**Neudesin neurotrophic factor (NENF), Equus caballus**

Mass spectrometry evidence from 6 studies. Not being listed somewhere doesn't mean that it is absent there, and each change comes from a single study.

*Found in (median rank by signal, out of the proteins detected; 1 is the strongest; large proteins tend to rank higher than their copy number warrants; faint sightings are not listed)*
- left ventricle — no. 1300 of 3600 (2 studies, 960 to 1700)
- superficial digital flexor tendon — no. 1600 of 4600 (1 study)
- left atrium — no. 1300 of 3100 (3 studies, 1300 to 1900)
- deep digital flexor tendon — no. 1600 of 3900 (1 study)
- common digital extensor tendon — no. 1600 of 3800 (1 study)
- right atrium — no. 1700 of 3900 (2 studies, 1200 to 2100)
- right ventricle — no. 1900 of 4600 (1 study)
- articular cartilage — no. 1500 of 3000 (1 study)
- myofibroblasts — no. 2000 of 3200 (1 study)